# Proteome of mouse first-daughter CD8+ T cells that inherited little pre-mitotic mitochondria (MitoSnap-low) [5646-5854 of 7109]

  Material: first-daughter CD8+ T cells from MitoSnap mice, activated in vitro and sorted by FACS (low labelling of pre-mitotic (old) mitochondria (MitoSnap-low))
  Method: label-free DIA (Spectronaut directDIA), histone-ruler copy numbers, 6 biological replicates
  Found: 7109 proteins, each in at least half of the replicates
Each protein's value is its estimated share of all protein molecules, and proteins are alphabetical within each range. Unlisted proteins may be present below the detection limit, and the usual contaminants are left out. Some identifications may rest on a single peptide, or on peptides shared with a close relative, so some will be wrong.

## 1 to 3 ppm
Protein ABHD14A (Abhd14a); Phosphatidylserine lipase ABHD16A (Abhd16a); tRNA (carboxymethyluridine(34)-5-O)-methyltransferase ALKBH8 (Alkbh8); Ankyrin repeat domain-containing protein 13C (Ankrd13c); AP-4 complex subunit sigma-1 (Ap4s1); AP-5 complex subunit mu-1 (Ap5m1); AP-5 complex subunit zeta-1 (Ap5z1); ADP-ribosylation factor GTPase-activating protein 3 (Arfgap3); AT-rich interactive domain-containing protein 3A (Arid3a); ADP-ribosylation factor-like protein 6 (Arl6); Arf-GAP with SH3 domain, ANK repeat and PH domain-containing protein 1 (Asap1); Cyclic AMP-dependent transcription factor ATF-7 (Atf7); Autophagy-related protein 101 (Atg101); Protein Atg16l2 (Atg16l2); Cysteine protease ATG4A (Atg4a); ATP synthase F(0) complex subunit C2, mitochondrial (Atp5mc2/Atp5mc3/Atp5mc1); Bcl2-associated agonist of cell death (Bad); BCAS3 microtubule associated cell migration factor (Bcas3); BEN domain-containing protein 3 (Bend3); Class E basic helix-loop-helix protein 40 (Bhlhe40); Biogenesis of lysosome-related organelles complex 1 subunit 2 (Bloc1s2); Calpain-7 (Capn7); Coiled-coil domain-containing protein 85C (Ccdc85c); Coiled-coil domain-containing protein 90B, mitochondrial (Ccdc90b); G1/S-specific cyclin-D2 (Ccnd2); G1/S-specific cyclin-D3 (Ccnd3); G1/S-specific cyclin-E1 (Ccne1); C-C chemokine receptor type 4 (Ccr4); T-complex protein 1 subunit zeta-2 (Cct6b).
Cell division control protein 6 homolog (Cdc6); Cadherin-13 (Cdh13); Mitochondrial tRNA methylthiotransferase CDK5RAP1 (Cdk5rap1); Cyclin-dependent kinase inhibitor 1 (Cdkn1a); Centromere protein S (Cenps); Centrosomal protein of 57 kDa (Cep57); Protein capicua homolog (Cic); Cytoskeleton-associated protein 2-like (Ckap2l); Dual specificity protein kinase CLK1 (Clk1); Claspin (Clspn); C-Maf-inducing protein (Cmip); Cyclic nucleotide-gated channel alpha-1 (Cnga1); Carboxypeptidase N catalytic chain (Cpn1); Dihydropyrimidinase-related protein 1 (Crmp1); Cysteine sulfinic acid decarboxylase (Csad); Cysteine and glycine-rich protein 2 (Csrp2); Homeobox protein cut-like 1 (Cux1); Cytohesin-2 (Cyth2); Triacylglycerol hydrolase DDHD2 (Ddhd2); Dehydrodolichyl diphosphate synthase complex subunit Dhdds (Dhdds); Probable ATP-dependent RNA helicase DHX34 (Dhx34); Putative ATP-dependent RNA helicase DHX57 (Dhx57); Dolichyldiphosphatase 1 (Dolpp1); Protein ECT2 (Ect2); ER degradation-enhancing alpha-mannosidase-like protein 3 (Edem3); Histone acetyltransferase p300 (Ep300); Enhancer of polycomb homolog 1 (Epc1); Epsin-3 (Epn3); Protein FAM117B (Fam117b).
Fanconi anemia group A protein homolog (Fanca); RNA 2'-O-methyltransferase FBLL1 (Fbll1); Ferrochelatase, mitochondrial (Fech); Polyphosphoinositide phosphatase (Fig4); GATA zinc finger domain-containing protein 1 (Gatad1); GTPase IMAP family member 3 (Gimap3); GON-4-like protein (Gon4l); GPN-loop GTPase 2 (Gpn2); Protein GPR107 (Gpr107); G-protein-signaling modulator 1 (Gpsm1); Metabotropic glutamate receptor 1 (Grm1); GTP-binding protein 2 (Gtpbp2); Glucoside xylosyltransferase 1 (Gxylt1); Serine/threonine-protein kinase haspin (Haspin); Heat shock protein beta-3 (Hspb3); Protein-S-isoprenylcysteine O-methyltransferase (Icmt); Insulin-like growth factor 2 mRNA-binding protein 3 (Igf2bp3); Insulin-like growth factor-binding protein 2 (Igfbp2); Interleukin-12 receptor subunit beta-2 (Il12rb2); Interleukin-4 receptor subunit alpha (Il4r); Inhibitor of growth protein 2 (Ing2); Interferon-stimulated gene 20 kDa protein (Isg20); Integrin alpha-6 (Itga6); Inositol 1,4,5-trisphosphate-gated calcium channel ITPR2 (Itpr2); Histone acetyltransferase KAT6A (Kat6a); Kelch repeat and BTB domain-containing protein 4 (Kbtbd4); BTB/POZ domain-containing protein KCTD20 (Kctd20); Kinesin-like protein KIF16B (Kif16b); Kinesin-like protein KIF3A (Kif3a).
Kelch domain-containing protein 2 (Klhdc2); Outer kinetochore KNL1 complex subunit KNL1 (Knl1); Small kinetochore-associated protein (Knstrn); Phosphatidylcholine-sterol acyltransferase (Lcat); Lipoyl amidotransferase LIPT1, mitochondrial (Lipt1); Lethal(2) giant larvae protein homolog 1 (Llgl1); Leucine-rich repeat-containing protein 41 (Lrrc41); Leucine-rich repeat flightless-interacting protein 2 (Lrrfip2); Complex III assembly factor LYRM7 (Lyrm7); Repressor of RNA polymerase III transcription MAF1 homolog (Maf1); Transcription factor MafF (Maff); Microtubule-associated serine/threonine-protein kinase 3 (Mast3); MAP3K12-binding inhibitory protein 1 (Mbip); Mediator of RNA polymerase II transcription subunit 31 (Med31); Histone-arginine methyltransferase METTL23 (Mettl23); MAX gene-associated protein (Mga); Glutathione S-transferase 3, mitochondrial (Mgst3); Mid1-interacting protein 1 (Mid1ip1); Protein Mis18-alpha (Mis18a); Mis18-binding protein 1 (Mis18bp1); E3 ubiquitin-protein ligase makorin-1 (Mkrn1); Max-binding protein MNT (Mnt); Vacuolar fusion protein MON1 homolog B (Mon1b); Cytochrome c oxidase subunit 3 (mt-Co3); NADH-ubiquinone oxidoreductase chain 2 (mt-Nd2); Myotubularin (Mtm1); Nuclear receptor coactivator 2 (Ncoa2); Sialidase-3 (Neu3); NF-kappa-B inhibitor-interacting Ras-like protein 2 (Nkiras2).
Nuclear receptor subfamily 2 group C member 1 (Nr2c1); 5'-nucleotidase domain-containing protein 3 (Nt5dc3); 2'-5'-oligoadenylate synthase 1A (Oas1a); Protein Mis18-beta (Oip5); PC-esterase domain-containing protein 1A (Pced1a); E3 ubiquitin-protein ligase pellino homolog 1 (Peli1); Peroxisomal ATPase PEX1 (Pex1); Peroxisome assembly protein 12 (Pex12); 5-phosphohydroxy-L-lysine phospho-lyase (Phykpl); Phosphoinositide 3-kinase regulatory subunit 5 (Pik3r5); Membrane-associated tyrosine- and threonine-specific cdc2-inhibitory kinase (Pkmyt1); Protein POF1B (Pof1b); Protein phosphatase 1 regulatory subunit 1B (Ppp1r1b); Serine/threonine-protein kinase D3 (Prkd3); Interferon-inducible double-stranded RNA-dependent protein kinase activator A (Prkra); Protein arginine N-methyltransferase 9 (Prmt9); Proline-rich protein 11 (Prr11); Probable peptidyl-tRNA hydrolase (Ptrh1); Pyridine nucleotide-disulfide oxidoreductase domain-containing protein 1 (Pyroxd1); Uncharacterized protein C15orf39 homolog (Q3TEI4); Transmembrane protein C16orf54 homolog (Q8C708); UPF0538 protein C2orf76 homolog (Q9CRW3); Glutaminyl-peptide cyclotransferase-like protein (Qpctl); Ras-related protein Rab-7L1 (Rab29); Ras-related protein Rab-34 (Rab34); Ral GTPase-activating protein subunit beta (Ralgapb); Ras-related protein Rap-2a (Rap2a); Putative ribosome-binding factor A, mitochondrial (Rbfa); Roquin-1 (Rc3h1).
Retinol dehydrogenase 12 (Rdh12); DNA-binding protein Rfx5 (Rfx5); Regulator of G-protein signaling 1 (Rgs1); Rapamycin-insensitive companion of mTOR (Rictor); RAB7A-interacting MON1-CCZ1 complex subunit 1 (Rimoc1); E3 ubiquitin-protein ligase RNF14 (Rnf14); E3 ubiquitin-protein ligase RNF169 (Rnf169); E3 ubiquitin-protein ligase RNF170 (Rnf170); Ribosomal protein S6 kinase alpha-2 (Rps6ka2); RUN and FYVE domain-containing protein 1 (Rufy1); Selenocysteine insertion sequence-binding protein 2-like (Secisbp2l); Shugoshin 1 (Sgo1); Signal-induced proliferation-associated 1-like protein 1 (Sipa1l1); SLAIN motif-containing protein 1 (Slain1); Solute carrier family 12 member 2 (Slc12a2); Solute carrier family 25 member 16 (Slc25a16); High affinity copper uptake protein 1 (Slc31a1); UDP-galactose translocator (Slc35a2); UDP-N-acetylglucosamine transporter (Slc35a3); Solute carrier organic anion transporter family member 4A1 (Slco4a1); Mothers against decapentaplegic homolog 3 (Smad3); Small integral membrane protein 8 (Smim8); Sorbitol dehydrogenase (Sord); Protein spinster homolog 1 (Spns1); Protein phosphatase Slingshot homolog 2 (Ssh2); Histone-lysine N-methyltransferase SUV39H2 (Suv39h2); Synaptogyrin-1 (Syngr1); E3 ubiquitin-protein ligase synoviolin (Syvn1); Transport and Golgi organization 2 homolog (Tango2).
TBC1 domain family member 9B (Tbc1d9b); Transcription factor 20 (Tcf20); CST complex subunit TEN1 (Ten1); Thrombospondin-3 (Thbs3); Toll-like receptor 13 (Tlr13); Transmembrane protein 19 (Tmem19); Transmembrane protein 223 (Tmem223); Protein O-mannosyl-transferase TMEM260 (Tmem260); Novel acetylcholine receptor chaperone (Tmem35a); Transmembrane protein 41A (Tmem41a); Tonsoku-like protein (Tonsl); DNA topoisomerase 3-alpha (Top3a); Thiopurine S-methyltransferase (Tpmt); E3 ubiquitin ligase TRAF3IP2 (Traf3ip2); Transcription intermediary factor 1-alpha (Trim24); E3 ubiquitin-protein ligase TRIM35 (Trim35); Short transient receptor potential channel 4-associated protein (Trpc4ap); Tetratricopeptide repeat protein 39C (Ttc39c); Ubinuclein-2 (Ubn2); Ubiquitin-conjugating enzyme E2 variant 3 (Uevld); Protein unc-119 homolog A (Unc119); Ubiquitin carboxyl-terminal hydrolase 45 (Usp45); Valine--tRNA ligase, mitochondrial (Vars2); Transcription cofactor vestigial-like protein 4 (Vgll4); WD repeat-containing protein 90 (Wdr90); WD repeat-containing protein WRAP73 (Wrap73); Carbohydrate deacetylase (Ydjc); Zinc finger and BTB domain-containing protein 11 (Zbtb11); Zinc finger CCCH domain-containing protein 10 (Zc3h10).
Palmitoyltransferase ZDHHC17 (Zdhhc17); Palmitoyltransferase ZDHHC5 (Zdhhc5); Zinc finger E-box-binding homeobox 1 (Zeb1); Zinc finger X-chromosomal protein (Zfx); Zinc finger MIZ domain-containing protein 2 (Zmiz2); U2 small nuclear ribonucleoprotein auxiliary factor 35 kDa subunit-related protein 2 (Zrsr2).